SCO7359 (Hydrolase), Streptomyces coelicolor

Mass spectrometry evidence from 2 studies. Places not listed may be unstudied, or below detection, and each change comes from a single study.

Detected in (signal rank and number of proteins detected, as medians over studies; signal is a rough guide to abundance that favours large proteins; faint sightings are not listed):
- cultured cells  no. 1200 of 2100 (2 studies, 1100 to 1300)

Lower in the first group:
- Streptomyces coelicolor colonies grown on SFM agar | strain 2H1A vs wild type | quantified only in Wild type (n=3)
- Streptomyces coelicolor colonies grown on SFM agar | strain 2H1I vs wild type | quantified only in Wild type (n=3)
- Streptomyces coelicolor colonies grown on SFM agar | strain 8H1B vs wild type | quantified only in Wild type (n=3)
- Streptomyces coelicolor colonies grown on SFM agar | strain 9H1A vs wild type | quantified only in Wild type (n=3)
- Streptomyces coelicolor colonies grown on SFM agar | strain 9H1B vs wild type | quantified only in Wild type (n=3)